**Gallus gallus GPX3 Glutathione peroxidase**

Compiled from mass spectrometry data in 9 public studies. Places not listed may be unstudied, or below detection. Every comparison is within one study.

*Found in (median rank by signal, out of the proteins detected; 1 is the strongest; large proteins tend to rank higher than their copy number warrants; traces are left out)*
- blood plasma — #42 of 410 (2 studies, 31 to 52)
- egg vitelline membrane — #42 of 120 (1 study)
- liver — #650 of 5300 (1 study)
- breast muscle — #520 of 1300 (1 study)
- DT40 cells — #3000 of 6100 (1 study)
- brain — #3200 of 6300 (1 study)

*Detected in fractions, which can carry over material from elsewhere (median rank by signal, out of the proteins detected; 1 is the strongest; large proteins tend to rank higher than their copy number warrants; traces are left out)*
- egg yolk, extracellular vesicles — #81 of 490 (1 study)

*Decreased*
- severe necrotic enteritis vs control — blood plasma of broiler chickens — 1.5x (n=9)

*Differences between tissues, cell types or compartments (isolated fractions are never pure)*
- migrasomes (collagen) vs cell body — Gallus gallus embryo cells — 2.4x higher (n=3)